**Nitrilase 1 (NIT1) in Oryctolagus cuniculus**

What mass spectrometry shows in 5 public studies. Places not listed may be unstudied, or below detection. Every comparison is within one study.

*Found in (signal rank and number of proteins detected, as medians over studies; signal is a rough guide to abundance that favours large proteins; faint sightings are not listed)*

- seminal plasma; #160 of 460 (1 study)
- liver; #300 of 800 (3 studies, 260 to 450)
- liver (Oryctolagus cuniculus with Rabbit haemorrhagic disease virus); #500 of 1200 (1 study)
- heart left ventricle; #1800 of 4300 (1 study)